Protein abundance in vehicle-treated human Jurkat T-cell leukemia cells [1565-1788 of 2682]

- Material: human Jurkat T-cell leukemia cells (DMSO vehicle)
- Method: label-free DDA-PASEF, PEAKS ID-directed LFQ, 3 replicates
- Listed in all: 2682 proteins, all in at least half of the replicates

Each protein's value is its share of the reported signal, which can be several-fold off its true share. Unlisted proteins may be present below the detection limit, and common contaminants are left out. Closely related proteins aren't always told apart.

Zinc finger protein 512 (ZNF512): 40 ppm; AT-rich interactive domain-containing protein 2 (ARID2): 40 ppm; Protein unc-45 homolog A (UNC45A): 40 ppm; Guanylate kinase (GUK1): 40 ppm; Acyl-CoA 6-desaturase (FADS2): 40 ppm; Insulin-degrading enzyme (IDE): 40 ppm; Nucleoporin p58/p45 (NUP58): 40 ppm; General vesicular transport factor p115 (USO1): 40 ppm; WD repeat-containing protein 3 (WDR3): 39 ppm; Small ribosomal subunit protein bS1m (MRPS28): 39 ppm; Cell division cycle protein 23 homolog (CDC23): 39 ppm; Myc proto-oncogene protein (MYC): 39 ppm; MAP/microtubule affinity-regulating kinase 3 (MARK3): 39 ppm; Saccharopine dehydrogenase-like oxidoreductase (SCCPDH): 39 ppm; Large ribosomal subunit protein uL29m (MRPL47): 39 ppm; Elongation factor-like GTPase 1 (EFL1): 39 ppm.
Developmentally-regulated GTP-binding protein 2 (DRG2): 38 ppm; Jupiter microtubule associated homolog 2 (JPT2): 38 ppm; RNA polymerase-associated protein LEO1 (LEO1): 38 ppm; DNA-directed RNA polymerase I subunit RPA1 (POLR1A): 38 ppm; Protein 4.1 (EPB41): 38 ppm; Importin subunit alpha-5 (KPNA1): 38 ppm; Zinc finger protein 668 (ZNF668): 38 ppm; NIF3-like protein 1 (NIF3L1): 38 ppm; SH2/SH3 adapter protein NCK1 (NCK1): 38 ppm; Structural maintenance of chromosomes protein 5 (SMC5): 38 ppm; Macrophage migration inhibitory factor (MIF): 38 ppm; Oxysterol-binding protein 1 (OSBP): 38 ppm; AP-2 complex subunit sigma (AP2S1): 38 ppm; WD repeat-containing protein 5 (WDR5): 38 ppm; Bifunctional UDP-N-acetylglucosamine 2-epimerase/N-acetylmannosamine kinase (GNE): 38 ppm; Cleavage stimulation factor subunit 1 (CSTF1): 38 ppm.
Serine/arginine-rich splicing factor 11 (SRSF11): 38 ppm; Serine/threonine-protein kinase Chk1 (CHEK1): 38 ppm; Complex I assembly factor ACAD9, mitochondrial (ACAD9): 37 ppm; Beta-adrenergic receptor kinase 1 (GRK2): 37 ppm; Nucleoporin p54 (NUP54): 37 ppm; ATP-dependent RNA helicase DDX54 (DDX54): 37 ppm; Thioredoxin-related transmembrane protein 2 (TMX2): 37 ppm; Serine/threonine-protein phosphatase 1 regulatory subunit 10 (PPP1R10): 37 ppm; AP2-associated protein kinase 1 (AAK1): 37 ppm; Nuclear receptor 2C2-associated protein (NR2C2AP): 37 ppm; Prolyl 3-hydroxylase OGFOD1 (OGFOD1): 37 ppm; Translation initiation factor eIF2B subunit beta (EIF2B2): 37 ppm; Huntingtin-interacting protein K (HYPK): 37 ppm; U6 snRNA-associated Sm-like protein LSm5 (LSM5): 37 ppm; Nucleoporin Nup37 (NUP37): 37 ppm; Charged multivesicular body protein 2a (CHMP2A): 37 ppm.
Chromodomain-helicase-DNA-binding protein 4 (CHD4): 37 ppm; Thioredoxin-like protein 4A (TXNL4A): 37 ppm; Gem-associated protein 4 (GEMIN4): 36 ppm; Charged multivesicular body protein 4b (CHMP4B): 36 ppm; Histone-arginine methyltransferase CARM1 (CARM1): 36 ppm; Ras-related protein Rab-1A (RAB1A): 36 ppm, detected in 2 of 3; Probable ATP-dependent RNA helicase DDX10 (DDX10): 36 ppm; Tyrosine--tRNA ligase, mitochondrial (YARS2): 36 ppm; Bifunctional polynucleotide phosphatase/kinase (PNKP): 36 ppm; PSME3-interacting protein (PSME3IP1): 36 ppm; Mitochondrial glutamate carrier 1 (SLC25A22): 36 ppm; Melanoma-associated antigen D2 (MAGED2): 36 ppm; YTH domain-containing family protein 2 (YTHDF2): 36 ppm; Coiled-coil domain-containing protein 6 (CCDC6): 36 ppm; Serine/threonine-protein kinase RIO1 (RIOK1): 36 ppm; Disintegrin and metalloproteinase domain-containing protein 10 (ADAM10): 36 ppm.
4-trimethylaminobutyraldehyde dehydrogenase (ALDH9A1): 36 ppm; Eukaryotic initiation factor 4A-II (EIF4A2): 36 ppm; Serine/threonine-protein kinase TAO3 (TAOK3): 36 ppm; Bromodomain-containing protein 2 (BRD2): 36 ppm; Protein CutA (CUTA): 36 ppm; Glutathione S-transferase Mu 1 (GSTM1): 35 ppm; Ubiquitin carboxyl-terminal hydrolase 47 (USP47): 35 ppm; Alanyl-tRNA editing protein Aarsd1 (AARSD1): 35 ppm; Procollagen galactosyltransferase 1 (COLGALT1): 35 ppm; Ubiquitin-conjugating enzyme E2 C (UBE2C): 35 ppm; AT-rich interactive domain-containing protein 1A (ARID1A): 35 ppm; Cytoplasmic dynein 1 light intermediate chain 1 (DYNC1LI1): 35 ppm; Translation initiation factor eIF2B subunit delta (EIF2B4): 35 ppm; Zinc finger protein 24 (ZNF24): 35 ppm; WD repeat-containing protein 36 (WDR36): 35 ppm; Mitochondrial import receptor subunit TOM34 (TOMM34): 35 ppm.
Chromobox protein homolog 3 (CBX3): 35 ppm; Pleiotropic regulator 1 (PLRG1): 35 ppm; Serine/threonine-protein kinase PRP4 homolog (PRP4K): 35 ppm; Echinoderm microtubule-associated protein-like 4 (EML4): 35 ppm; Sterol-4-alpha-carboxylate 3-dehydrogenase, decarboxylating (NSDHL): 35 ppm; NEDD8 ultimate buster 1 (NUB1): 35 ppm; Mitochondrial disaggregase (CLPB): 35 ppm; Dedicator of cytokinesis protein 2 (DOCK2): 34 ppm; EKC/KEOPS complex subunit TP53RK (TP53RK): 34 ppm; Single-stranded DNA-binding protein 2 (SSBP2): 34 ppm; Paired amphipathic helix protein Sin3a (SIN3A): 34 ppm; Basigin (BSG): 34 ppm; Bystin (BYSL): 34 ppm; Protein canopy homolog 2 (CNPY2): 34 ppm; Glutamate dehydrogenase 2, mitochondrial (GLUD2): 34 ppm; ATP-dependent DNA helicase Q1 (RECQL): 34 ppm.
Anaphase-promoting complex subunit 7 (ANAPC7): 34 ppm; GTPase NRas (NRAS): 34 ppm; Mediator of RNA polymerase II transcription subunit 20 (MED20): 34 ppm; Centromere protein H (CENPH): 34 ppm; Protein strawberry notch homolog 1 (SBNO1): 34 ppm; Leucine-rich repeat-containing protein 40 (LRRC40): 34 ppm; Spermatid perinuclear RNA-binding protein (STRBP): 34 ppm; Ras-related protein Rab-21 (RAB21): 34 ppm; Regulation of nuclear pre-mRNA domain-containing protein 1B (RPRD1B): 33 ppm; Snurportin-1 (SNUPN): 33 ppm; Transcription initiation factor IIB (GTF2B): 33 ppm; Small ribosomal subunit protein uS7m (MRPS7): 33 ppm; Cullin-3 (CUL3): 33 ppm; Serine/threonine-protein kinase tousled-like 1 (TLK1): 33 ppm; E3 UFM1-protein ligase 1 (UFL1): 33 ppm; RNA polymerase II subunit A C-terminal domain phosphatase SSU72 (SSU72): 33 ppm, detected in 2 of 3.
Cytoskeleton-associated protein 4 (CKAP4): 33 ppm; Pre-mRNA-splicing factor RBM22 (RBM22): 33 ppm; Golgin subfamily B member 1 (GOLGB1): 33 ppm; Isoleucine--tRNA ligase, mitochondrial (IARS2): 33 ppm; Tetratricopeptide repeat protein 9C (TTC9C): 33 ppm; Kanadaptin (SLC4A1AP): 33 ppm; Serine/threonine-protein kinase PAK 4 (PAK4): 33 ppm; Periphilin-1 (PPHLN1): 33 ppm; Succinate--CoA ligase [GDP-forming] subunit beta, mitochondrial (SUCLG2): 32 ppm; MYG1 exonuclease (MYG1): 32 ppm; Protein RRP5 homolog (PDCD11): 32 ppm; Nucleolar protein 10 (NOL10): 32 ppm; Coatomer subunit gamma-2 (COPG2): 32 ppm, detected in 2 of 3; Something about silencing protein 10 (UTP3): 32 ppm; Nuclear pore complex protein Nup88 (NUP88): 32 ppm; Ethanolamine kinase 1 (ETNK1): 32 ppm.
A-kinase anchor protein 17A (AKAP17A): 32 ppm; NADH dehydrogenase [ubiquinone] 1 alpha subcomplex assembly factor 2 (NDUFAF2): 32 ppm; A-kinase anchor protein 9 (AKAP9): 32 ppm; Ubiquitin-conjugating enzyme E2 Q1 (UBE2Q1): 32 ppm; Citron Rho-interacting kinase (CIT): 32 ppm; Nuclear body protein SP140-like protein (SP140L): 32 ppm; Thioredoxin domain-containing protein 12 (TXNDC12): 32 ppm; Small ribosomal subunit protein uS10m (MRPS10): 32 ppm; Early endosome antigen 1 (EEA1): 31 ppm; Palmitoyl-protein thioesterase ABHD10, mitochondrial (ABHD10): 31 ppm; Interferon regulatory factor 2-binding protein 2 (IRF2BP2): 31 ppm; Plastin-1 (PLS1): 31 ppm; DNA-directed RNA polymerases I, II, and III subunit RPABC1 (POLR2E): 31 ppm; Centromere/kinetochore protein zw10 homolog (ZW10): 31 ppm; ATP-binding cassette sub-family D member 3 (ABCD3): 31 ppm; Phosphatidylinositol transfer protein beta isoform (PITPNB): 31 ppm.
DNA-directed RNA polymerase II subunit RPB2 (POLR2B): 31 ppm; Charged multivesicular body protein 4a (CHMP4A): 31 ppm; SRSF protein kinase 2 (SRPK2): 31 ppm; Intersectin-2 (ITSN2): 31 ppm; Mediator of RNA polymerase II transcription subunit 17 (MED17): 31 ppm; COMM domain-containing protein 9 (COMMD9): 31 ppm; Large subunit GTPase 1 homolog (LSG1): 31 ppm; U3 small nucleolar RNA-associated protein 14 homolog C (UTP14C): 31 ppm; DNA-directed RNA polymerase II subunit RPB11-a (POLR2J): 31 ppm; Nitric oxide synthase-interacting protein (NOSIP): 30 ppm; Atlastin-3 (ATL3): 30 ppm; Protein max (MAX): 30 ppm; Golgin subfamily A member 3 (GOLGA3): 30 ppm; RNA 3'-terminal phosphate cyclase (RTCA): 30 ppm; DNA polymerase delta subunit 3 (POLD3): 30 ppm; Rho GTPase-activating protein 4 (ARHGAP4): 30 ppm.
Phospholipid hydroperoxide glutathione peroxidase GPX4 (GPX4): 30 ppm; cAMP-dependent protein kinase catalytic subunit alpha (PRKACA): 30 ppm; Ubiquitin carboxyl-terminal hydrolase 8 (USP8): 30 ppm; Cyclin-G-associated kinase (GAK): 30 ppm; Selenoprotein F (SELENOF): 30 ppm; Protein FAM76B (FAM76B): 30 ppm; SKA complex subunit 1 (SKA1): 30 ppm; Cytoplasmic dynein 1 light intermediate chain 2 (DYNC1LI2): 30 ppm; Translin-associated protein X (TSNAX): 30 ppm; Methylmalonyl-CoA mutase, mitochondrial (MMUT): 30 ppm; Nuclear pore complex protein Nup205 (NUP205): 29 ppm; Exportin-7 (XPO7): 29 ppm; Phosphoinositide 3-kinase regulatory subunit 4 (PIK3R4): 29 ppm; Alpha-endosulfine (ENSA): 29 ppm, detected in 2 of 3; RNA-binding protein 10 (RBM10): 29 ppm; Catechol O-methyltransferase (COMT): 29 ppm.
GDP-mannose 4,6 dehydratase (GMDS): 29 ppm; Transportin-1 (TNPO1): 29 ppm; U3 small nucleolar RNA-associated protein 18 homolog (UTP18): 29 ppm; Vesicle-trafficking protein SEC22b (SEC22B): 29 ppm; Microtubule-actin cross-linking factor 1, isoforms 1/2/3/4/5 (MACF1): 29 ppm; Plasma membrane calcium-transporting ATPase 4 (ATP2B4): 29 ppm; Putative endoplasmin-like protein (HSP90B2P): 29 ppm; Intermembrane lipid transfer protein VPS13C (VPS13C): 29 ppm; Probable ATP-dependent RNA helicase DDX20 (DDX20): 29 ppm; Ferrochelatase, mitochondrial (FECH): 29 ppm; DnaJ homolog subfamily C member 11 (DNAJC11): 29 ppm; Sulfide:quinone oxidoreductase, mitochondrial (SQOR): 29 ppm; Small ribosomal subunit protein uS17m (MRPS17): 29 ppm; Kinetochore protein Spc25 (SPC25): 29 ppm; Nucleolar complex protein 3 homolog (NOC3L): 29 ppm; Beta-arrestin-1 (ARRB1): 29 ppm.
Pre-mRNA-processing factor 17 (CDC40): 29 ppm; Chromatin target of PRMT1 protein (CHTOP): 29 ppm; Beta-hexosaminidase subunit beta (HEXB): 28 ppm; Serine/arginine repetitive matrix protein 2 (SRRM2): 28 ppm; DNA-directed RNA polymerase II subunit RPB4 (POLR2D): 28 ppm; CLIP-associating protein 1 (CLASP1): 28 ppm; Histone-lysine N-methyltransferase EZH1 (EZH1): 28 ppm; Arf-GAP with coiled-coil, ANK repeat and PH domain-containing protein 2 (ACAP2): 28 ppm; Ubiquitin carboxyl-terminal hydrolase 24 (USP24): 28 ppm; Acyl-protein thioesterase 2 (LYPLA2): 28 ppm; OCIA domain-containing protein 1 (OCIAD1): 28 ppm; E3 ubiquitin-protein ligase RAD18 (RAD18): 28 ppm; RNA polymerase II-associated protein 3 (RPAP3): 28 ppm; CCR4-NOT transcription complex subunit 9 (CNOT9): 28 ppm; Aflatoxin B1 aldehyde reductase member 2 (AKR7A2): 28 ppm; Dynein axonemal assembly factor 10 (DNAAF10): 28 ppm.
Transducin beta-like protein 2 (TBL2): 28 ppm; Arf-GAP domain and FG repeat-containing protein 1 (AGFG1): 28 ppm; Guanine nucleotide-binding protein G(I)/G(S)/G(O) subunit gamma-10 (GNG10): 28 ppm; Isochorismatase domain-containing protein 1 (ISOC1): 28 ppm; Complex III assembly factor LYRM7 (LYRM7): 28 ppm; U3 small nucleolar RNA-associated protein NOL7 (NOL7): 28 ppm; Prolyl 4-hydroxylase subunit alpha-1 (P4HA1): 27 ppm; Transcription factor BTF3 homolog 4 (BTF3L4): 27 ppm; Integrin beta-1 (ITGB1): 27 ppm; Ankyrin repeat domain-containing protein 17 (ANKRD17): 27 ppm; Ribonucleoside-diphosphate reductase large subunit (RRM1): 27 ppm; Ethylmalonyl-CoA decarboxylase (ECHDC1): 27 ppm; Small ribosomal subunit protein uS9m (MRPS9): 27 ppm; Serine/threonine-protein phosphatase 6 regulatory ankyrin repeat subunit A (ANKRD28): 27 ppm; Nucleolysin TIAR (TIAL1): 27 ppm; E3 ubiquitin-protein ligase RBBP6 (RBBP6): 27 ppm.